# BT_1294, Glycogen [starch] synthase, glycosyltransferase, Bacteroides thetaiotaomicron

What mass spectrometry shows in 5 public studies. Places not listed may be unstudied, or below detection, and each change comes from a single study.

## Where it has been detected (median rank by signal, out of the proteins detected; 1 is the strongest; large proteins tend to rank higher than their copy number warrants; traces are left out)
cultured cells (Bacteroides thetaiotaomicron with Agathobacter rectalis) | #710 of 2000 (1 study)
cultured cells | #750 of 1900 (4 studies, 630 to 1200)

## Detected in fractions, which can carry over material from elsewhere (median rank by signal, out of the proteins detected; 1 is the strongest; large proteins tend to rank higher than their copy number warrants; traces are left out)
cultured cells, membranes | #940 of 3200 (1 study)

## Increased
egg-white protein vs glucose as sole carbon source [Bacteroides thetaiotaomicron VPI-5482 cultures in minimal medium]: 3.3x (n=3)
mucin vs glucose as sole carbon source [Bacteroides thetaiotaomicron VPI-5482 cultures in minimal medium]: 3x (n=3)
soy protein vs glucose as sole carbon source [Bacteroides thetaiotaomicron VPI-5482 cultures in minimal medium]: 2.9x (n=3)
bamH deletion vs wild type [total membrane fraction of Bacteroides thetaiotaomicron VPI-5482 cultured anaerobically in rich medium]: 2.3x (n=3)